**N-acylethanolamines and related lipids in rhesus monkey plasma before inhaled placebo treatment**

Blood plasma was taken from healthy rhesus monkeys on day 0 of an inhaled placebo course, before any dosing, in a study of inhaled statins as a possible asthma therapy. N-acylethanolamines are fatty acid amides that include the endocannabinoid anandamide (NAE 20:4) and related signalling lipids such as oleoylethanolamide (NAE 18:1), which act on cannabinoid and other receptors.

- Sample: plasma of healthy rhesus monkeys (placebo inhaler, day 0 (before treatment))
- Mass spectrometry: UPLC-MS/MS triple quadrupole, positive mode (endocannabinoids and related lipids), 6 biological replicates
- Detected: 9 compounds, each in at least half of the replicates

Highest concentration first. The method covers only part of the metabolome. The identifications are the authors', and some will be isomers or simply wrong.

- NAE 18:1
- NAE 18:2
- NAE 22:4
- NAE 20:4
- NAE 22:6
- NAGly 18:1
- NAE 20:3
- NAE 18:3
- 15-HETE-EA

Oleoylethanolamide and linoleoylethanolamide exceed anandamide, in line with their usual ordering in plasma. The omega-3 derived docosahexaenoylethanolamide (NAE 22:6) and the glycine conjugate of oleic acid are present at low levels. Plasma N-acylethanolamine levels can shift with time and temperature before processing.